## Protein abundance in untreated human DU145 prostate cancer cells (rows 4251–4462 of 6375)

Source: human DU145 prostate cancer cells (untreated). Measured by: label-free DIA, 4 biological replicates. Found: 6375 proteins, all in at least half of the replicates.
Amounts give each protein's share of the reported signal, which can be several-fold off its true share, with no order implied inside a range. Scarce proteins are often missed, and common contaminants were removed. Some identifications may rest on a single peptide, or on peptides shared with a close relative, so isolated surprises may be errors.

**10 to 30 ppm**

| gene name | protein name |
| --- | --- |
| ACBD6 | Acyl-CoA-binding domain-containing protein 6 |
| ACTR5 | Actin-related protein 5 |
| AFAP1L2 | Actin filament-associated protein 1-like 2 |
| AKAP10 | A-kinase anchor protein 10, mitochondrial |
| AKAP17A | A-kinase anchor protein 17A |
| AKAP8 | A-kinase anchor protein 8 |
| ANKRD17 | Ankyrin repeat domain-containing protein 17 |
| AP4S1 | AP-4 complex subunit sigma-1 |
| APOL2 | Apolipoprotein L2 |
| ARFRP1 | ADP-ribosylation factor-related protein 1 |
| ATP5IF1 | ATPase inhibitor, mitochondrial |
| ATP6V0A2 | V-type proton ATPase 116 kDa subunit a 2 |
| BAD | Bcl2-associated agonist of cell death |
| BLOC1S1 | Biogenesis of lysosome-related organelles complex 1 subunit 1 |
| BRI3BP | BRI3-binding protein |
| BUB1 | Mitotic checkpoint serine/threonine-protein kinase BUB1 |
| BUD31 | Protein BUD31 homolog |
| CCDC127 | Coiled-coil domain-containing protein 127 |
| CDCA3 | Cell division cycle-associated protein 3 |
| CDCA8 | Borealin |
| CDK6 | Cyclin-dependent kinase 6 |
| CEP78 | Centrosomal protein of 78 kDa |
| CHD8 | Chromodomain-helicase-DNA-binding protein 8 |
| CHPT1 | Cholinephosphotransferase 1 |
| CHST14 | Carbohydrate sulfotransferase 14 |
| CIC | Protein capicua homolog |
| CKMT1A | Creatine kinase U-type, mitochondrial |
| CLCN7 | H(+)/Cl(-) exchange transporter 7 |
| CLK3 | Dual specificity protein kinase CLK3 |
| CLSPN | Claspin |
| COMTD1 | Catechol O-methyltransferase domain-containing protein 1 |
| COQ8B | Atypical kinase COQ8B, mitochondrial |
| COQ9 | Ubiquinone biosynthesis protein COQ9, mitochondrial |
| CRYBG3 | Very large A-kinase anchor protein |
| CTNNA2 | Catenin alpha-2 |
| CYTH3/CYTH2 | Cytohesin-3 |
| DDA1 | DET1- and DDB1-associated protein 1 |
| DDX20 | Probable ATP-dependent RNA helicase DDX20 |
| DDX49 | Probable ATP-dependent RNA helicase DDX49 |
| DDX55 | ATP-dependent RNA helicase DDX55 |
| DESI1 | Desumoylating isopeptidase 1 |
| DHRS7B | Dehydrogenase/reductase SDR family member 7B |
| DIAPH2 | Protein diaphanous homolog 2 |
| DNAH6 | Dynein axonemal heavy chain 6 |
| DUS2 | tRNA-dihydrouridine(20) synthase [NAD(P)+]-like |
| DYNC2I2 | Cytoplasmic dynein 2 intermediate chain 2 |
| EEF2K | Eukaryotic elongation factor 2 kinase |
| EHMT2 | Histone-lysine N-methyltransferase EHMT2 |
| EMB | Embigin |
| EPN1 | Epsin-1 |
| EXOC8 | Exocyst complex component 8 |
| EYA3 | Protein phosphatase EYA3 |
| FAM162A | Protein FAM162A |
| FASTKD2 | FAST kinase domain-containing protein 2, mitochondrial |
| FGF2 | Fibroblast growth factor 2 |
| FMNL2 | Formin-like protein 2 |
| FNBP4 | Formin-binding protein 4 |
| FTL | Ferritin light chain |
| FUNDC2 | FUN14 domain-containing protein 2 |
| GAL | Galanin peptides |
| GDAP1 | Ganglioside-induced differentiation-associated protein 1 |
| GDE1 | Glycerophosphodiester phosphodiesterase 1 |
| GGA2 | ADP-ribosylation factor-binding protein GGA2 |
| GIT1 | ARF GTPase-activating protein GIT1 |
| GIT2 | ARF GTPase-activating protein GIT2 |
| GLE1 | mRNA export factor GLE1 |
| GLYR1 | Cytokine-like nuclear factor N-PAC |
| GOLGA4 | Golgin subfamily A member 4 |
| GOSR2 | Golgi SNAP receptor complex member 2 |
| GPRC5C | G-protein coupled receptor family C group 5 member C |
| GRAMD1B | Protein Aster-B |
| GRAMD2B | GRAM domain-containing protein 2B |
| GTF2B | Transcription initiation factor IIB |
| HABP4 | Intracellular hyaluronan-binding protein 4 |
| HACL1 | 2-hydroxyacyl-CoA lyase 1 |
| HELZ2 | 3'-5' exoribonuclease HELZ2 |
| HOOK1 | Protein Hook homolog 1 |
| IFIT5 | Interferon-induced protein with tetratricopeptide repeats 5 |
| IFT20 | Intraflagellar transport protein 20 homolog |
| IGF1R | Insulin-like growth factor 1 receptor |
| IGFBP2 | Insulin-like growth factor-binding protein 2 |
| IKBKB | Inhibitor of nuclear factor kappa-B kinase subunit beta |
| ISCA1 | Iron-sulfur cluster assembly 1 homolog, mitochondrial |
| ISG20L2 | Interferon-stimulated 20 kDa exonuclease-like 2 |
| ITFG1 | T-cell immunomodulatory protein |
| KDSR | 3-ketodihydrosphingosine reductase |
| KIF14 | Kinesin-like protein KIF14 |
| LAMA5 | Laminin subunit alpha-5 |
| LGMN | Legumain |
| LIG4 | DNA ligase 4 |
| LIPA | Lysosomal acid lipase/cholesteryl ester hydrolase |
| LMBR1 | Limb region 1 protein homolog |
| LRP6 | Low-density lipoprotein receptor-related protein 6 |
| LRRC8E | Volume-regulated anion channel subunit LRRC8E |
| MAPK13 | Mitogen-activated protein kinase 13 |
| MAX | Protein max |
| MCUR1 | Mitochondrial calcium uniporter regulator 1 |
| MECR | Enoyl-[acyl-carrier-protein] reductase, mitochondrial |
| METTL9 | Protein-L-histidine N-pros-methyltransferase |
| MFSD1 | Lysosomal dipeptide transporter MFSD1 |
| MIA3 | Transport and Golgi organization protein 1 homolog |
| MLF2 | Myeloid leukemia factor 2 |
| MLPH | Melanophilin |
| MPDZ | Multiple PDZ domain protein |
| MPG | DNA-3-methyladenine glycosylase |
| MPP1 | 55 kDa erythrocyte membrane protein |
| MRPL10 | Large ribosomal subunit protein uL10m |
| MRPL57 | Large ribosomal subunit protein mL63 |
| MRPS30 | Large ribosomal subunit protein mL65 |
| MRPS33 | Small ribosomal subunit protein mS33 |
| MTERF3 | Transcription termination factor 3, mitochondrial |
| MTMR6 | Phosphatidylinositol-3,5-bisphosphate 3-phosphatase MTMR6 |
| MZT2A | Mitotic-spindle organizing protein 2A |
| NBAS | NBAS subunit of NRZ tethering complex |
| NCAPH2 | Condensin-2 complex subunit H2 |
| NDUFA6 | NADH dehydrogenase [ubiquinone] 1 alpha subcomplex subunit 6 |
| NEK6 | Serine/threonine-protein kinase Nek6 |
| NHSL3 | NHS-like protein 3 |
| NMRAL1 | NmrA-like family domain-containing protein 1 |
| NOL8 | Nucleolar protein 8 |
| NPRL3 | GATOR1 complex protein NPRL3 |
| NRF1 | Nuclear respiratory factor 1 |
| NT5C3A | Cytosolic 5'-nucleotidase 3A |
| NUDT9 | ADP-ribose pyrophosphatase, mitochondrial |
| ODR4 | Protein odr-4 homolog |
| OXSM | 3-oxoacyl-[acyl-carrier-protein] synthase, mitochondrial |
| PAK4 | Serine/threonine-protein kinase PAK 4 |
| PARD3 | Partitioning defective 3 homolog |
| PEX5 | Peroxisomal targeting signal 1 receptor |
| PHC3 | Polyhomeotic-like protein 3 |
| PHKB | Phosphorylase b kinase regulatory subunit beta |
| PHKG2 | Phosphorylase b kinase gamma catalytic chain, liver/testis isoform |
| PHLDB1 | Pleckstrin homology-like domain family B member 1 |
| PLPP2 | Phospholipid phosphatase 2 |
| PLSCR1 | Phospholipid scramblase 1 |
| POLE2 | DNA polymerase epsilon subunit 2 |
| POLR2M | DNA-directed RNA polymerase II subunit GRINL1A, isoforms 4/5 |
| PPFIA1 | Liprin-alpha-1 |
| PPHLN1 | Periphilin-1 |
| PPM1F | Protein phosphatase 1F |
| PSMD10 | 26S proteasome non-ATPase regulatory subunit 10 |
| PTDSS2 | Phosphatidylserine synthase 2 |
| PTER | N-acetyltaurine hydrolase |
| PTGR2 | Prostaglandin reductase 2 |
| PTPN14 | Tyrosine-protein phosphatase non-receptor type 14 |
| PTPRG | Receptor-type tyrosine-protein phosphatase gamma |
| PTS | 6-pyruvoyl tetrahydrobiopterin synthase |
| RAB38 | Ras-related protein Rab-38 |
| RAB6D/RAB6C | Ras-related protein Rab-6D |
| RABEP2 | Rab GTPase-binding effector protein 2 |
| RABGAP1L | Rab GTPase-activating protein 1-like |
| RABGEF1 | Rab5 GDP/GTP exchange factor |
| RABL2A/RABL2B | Rab-like protein 2A |
| RBKS | Ribokinase |
| RETREG2 | Reticulophagy regulator 2 |
| RFC1 | Replication factor C subunit 1 |
| RINT1 | RAD50-interacting protein 1 |
| RMI2 | RecQ-mediated genome instability protein 2 |
| ROR1 | Inactive tyrosine-protein kinase transmembrane receptor ROR1 |
| RPS19BP1 | Active regulator of SIRT1 |
| RPTOR | Regulatory-associated protein of mTOR |
| RRP8 | Ribosomal RNA-processing protein 8 |
| SAMD1 | Sterile alpha motif domain-containing protein 1 |
| SCFD2 | Sec1 family domain-containing protein 2 |
| SCYL2 | SCY1-like protein 2 |
| SEPTIN6 | Septin-6 |
| SKIC3 | Superkiller complex protein 3 |
| SLC19A1 | Reduced folate transporter |
| SLC25A17 | Peroxisomal membrane protein PMP34 |
| SMAD5 | Mothers against decapentaplegic homolog 5 |
| SMIM12 | Small integral membrane protein 12 |
| SOCS2 | Suppressor of cytokine signaling 2 |
| SPATA20 | Spermatogenesis-associated protein 20 |
| SQLE | Squalene monooxygenase |
| STARD7 | StAR-related lipid transfer protein 7, mitochondrial |
| STBD1 | Starch-binding domain-containing protein 1 |
| STK10 | Serine/threonine-protein kinase 10 |
| STK38 | Serine/threonine-protein kinase 38 |
| STXBP5 | Syntaxin-binding protein 5 |
| SUZ12 | Polycomb protein SUZ12 |
| SYNM | Synemin |
| SZRD1 | SUZ RNA-binding domain-containing |
| TAF9 | Transcription initiation factor TFIID subunit 9 |
| TAP1 | Antigen peptide transporter 1 |
| TCEAL4 | Transcription elongation factor A protein-like 4 |
| TCP11L1 | T-complex protein 11-like protein 1 |
| TMEM115 | Transmembrane protein 115 |
| TMEM35B | Transmembrane protein 35B |
| TOP3B | DNA topoisomerase 3-beta-1 |
| TP53 | Cellular tumor antigen p53 |
| TRAPPC12 | Trafficking protein particle complex subunit 12 |
| TRAPPC5 | Trafficking protein particle complex subunit 5 |
| TRIM21 | E3 ubiquitin-protein ligase TRIM21 |
| TTK | Dual specificity protein kinase TTK |
| TTPAL | Alpha-tocopherol transfer protein-like |
| TXNDC15 | Thioredoxin domain-containing protein 15 |
| TXNL4A | Thioredoxin-like protein 4A |
| UACA | Uveal autoantigen with coiled-coil domains and ankyrin repeats |
| UBL3 | Ubiquitin-like protein 3 |
| UQCC2 | Ubiquinol-cytochrome c reductase complex assembly factor 2 |
| USE1 | Vesicle transport protein USE1 |
| USP32 | Ubiquitin carboxyl-terminal hydrolase 32 |
| USP34 | Ubiquitin carboxyl-terminal hydrolase 34 |
| UTP6 | U3 small nucleolar RNA-associated protein 6 homolog |
| VLDLR | Very low-density lipoprotein receptor |
| VPS26C | Vacuolar protein sorting-associated protein 26C |
| VPS35L | VPS35 endosomal protein-sorting factor-like |
| VPS52 | Vacuolar protein sorting-associated protein 52 homolog |
| YIPF5 | Protein YIPF5 |
| YJU2 | Splicing factor YJU2 |
| ZC3H13 | Zinc finger CCCH domain-containing protein 13 |
| ZWILCH | Protein zwilch homolog |